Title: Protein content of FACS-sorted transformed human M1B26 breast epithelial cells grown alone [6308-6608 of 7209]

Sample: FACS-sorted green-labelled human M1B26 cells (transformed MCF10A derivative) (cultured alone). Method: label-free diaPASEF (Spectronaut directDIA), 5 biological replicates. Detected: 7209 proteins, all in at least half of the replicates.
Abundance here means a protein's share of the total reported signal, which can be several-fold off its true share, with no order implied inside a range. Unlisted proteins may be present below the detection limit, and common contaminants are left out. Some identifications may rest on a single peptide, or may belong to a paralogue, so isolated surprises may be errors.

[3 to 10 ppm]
- ABCA12
- ABCC5
- ABCD4
- ABHD6
- ACAD10
- ACSM3
- ACTR6
- ADCK5
- AFF1
- AGFG2
- AKAP12
- ALKBH1
- AMD1
- AMPD3
- ANKRD10
- AP4B1
- APTX
- ARFRP1
- ARHGAP23
- ARHGEF11
- ATE1
- ATP13A2
- ATP7A
- ATP9B
- AZI2
- BAG4
- BANP
- BAP1
- BEND3
- BLTP3A
- BPGM
- BRWD1
- C1GALT1C1
- C2CD2L
- C4orf17
- CAMSAP3
- CD276
- CDPF1
- CEMIP2
- CENPH
- CHTF8
- CKM
- CLGN
- CLK2
- CLOCK
- CLSTN1
- CNKSR1
- CNST
- COA8
- CRAT
- CREBBP
- CRLS1
- CSNK1G2
- CTDNEP1
- CTNNAL1
- CYP2U1
- DALRD3
- DCAF5
- DCP2
- DNAJB2
- DOCK11
- DUSP4
- DYNC2H1
- EEF2K
- ELMO2
- EML1
- EMP3
- ENGASE
- EPB41L5
- ETNK1
- EXT2
- EYA3
- F3
- FAM110C
- FAM111A
- FBXL16
- FBXL4
- FLRT3
- FOXO1
- GATC
- GDAP2
- GEN1
- GORAB
- GPR180
- H2AC4/H2AC25
- HAUS1
- HERC1
- HMBOX1
- HMGXB3
- HOMER1
- HS6ST2
- HSPA12A
- HSPG2
- HUS1
- IFITM2
- IFNGR1
- IGSF3
- ING3
- IRF2
- IRF2BPL
- ITM2C
- ITPKB
- JADE2
- KAT6A
- KBTBD6
- KCNAB2
- KCTD10
- KCTD9
- KDM3A
- KDM4A
- KDM5A
- KDM6A
- KIF16B
- KLHL11
- KLHL13
- KLHL9
- KNL1
- KRIT1
- LDAH
- LENG8
- LETMD1
- LMBRD2
- LSM10
- LSM11
- LYRM1
- LYSMD1
- MAP2K6
- MAPKAPK5
- MAPKBP1
- MARVELD2
- MASTL
- MED19
- MED30
- MELTF
- MEX3C
- MGAT4A
- MIB1
- MID1IP1
- MKNK1
- MON1B
- MTCL1
- MTMR14
- NAGLU
- NBEA
- NCOA6
- NCOR2
- NEBL
- NECAB1
- NEURL4
- NHEJ1
- NIPA1
- NMT2
- NOTCH1
- NR2F6
- NTHL1
- P4HTM
- PAN3
- PCGF6
- PEX12
- PEX13
- PHACTR2
- PIGA
- PIP4P2
- PLAU
- PLD1
- PLEKHF1
- PLLP
- POLR2I
- POLR2J/POLR2J2/POLR2J3
- POMP
- POSTN
- POTEKP
- PPP1R11
- PRKCZ
- PRKRIP1
- PRMT9
- PRPF18
- PRR11
- PRXL2C
- PSD3
- PTGS1
- PTPRM
- PTTG1
- QSER1
- R3HDM1
- RAB28
- RAB2B
- RAD17
- RASAL2
- RBKS
- RCHY1
- RECQL4
- RERE
- RFX5
- RNF121
- RPS6KC1
- RRN3
- RUFY3
- RUNX1
- SAA1
- SACS
- SBF2
- SC5D
- SDSL
- SENP6
- SEPSECS
- SESTD1
- SETD2
- SETMAR
- SH3BGRL2
- SH3BP2
- SH3BP5L
- SHB
- SHFL
- SHROOM2
- SIK1
- SINHCAF
- SIRT2
- SKA1
- SKP2
- SLC12A6
- SLC22A11
- SLC39A14
- SLC41A1
- SLC7A11
- SLC7A6OS
- SMIM20
- SMURF2
- SNAPC4
- SNAPIN
- SNX11
- SOX5/SOX6
- SPC25
- SRSF8
- SSBP3
- SSBP4
- SSH2
- STK16
- STK38L
- STON2
- STX3
- SUPT3H
- TACC3
- TARS3
- TASOR2
- TBC1D1
- TBC1D25
- TBC1D2B
- TBC1D8
- TCP11L2
- TDP2
- TENT2
- THTPA
- TIMP2
- TMCC1
- TMEM115
- TMEM168
- TMEM18
- TMEM259
- TMEM50B
- TNFAIP1
- TNFAIP8L3
- TNFRSF6B
- TPCN2
- TRAF3IP2
- TRAF7
- TRIM38
- TRIM7
- TSC22D2
- TSPAN13
- TTC7A
- TUBGCP6
- TUFT1
- TYW3
- UBL7
- UGT2A1
- UNC13B
- UPF3A
- UPRT
- URGCP
- UXT
- VMA12
- VRK2
- VTI1A
- WDR20
- WDR35
- WDR54
- ZBTB1
- ZBTB40
- ZC3H12C
- ZDHHC3
- ZGPAT
- ZHX2
- ZKSCAN1
- ZNF121
- ZNF280D
- ZNF316
- ZNF451
- ZNF516
- ZSWIM8
- ZWINT